**MG 22:3**

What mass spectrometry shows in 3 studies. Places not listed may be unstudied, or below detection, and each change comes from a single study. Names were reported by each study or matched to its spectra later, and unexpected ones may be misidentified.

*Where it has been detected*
- frontal cortex (Homo sapiens) — 1 study
- liver (Mus musculus) — 1 study
- lung (Mus musculus) — 1 study
- lung (Mus musculus with Mycobacterium tuberculosis) — 1 study

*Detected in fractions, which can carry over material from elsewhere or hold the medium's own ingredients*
- frontal cortex, extracellular vesicles (Homo sapiens) — 1 study

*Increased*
- 4 weeks after Mycobacterium tuberculosis infection vs uninfected [lung of adult female BALB/c mice]: 1.6-fold (n=6)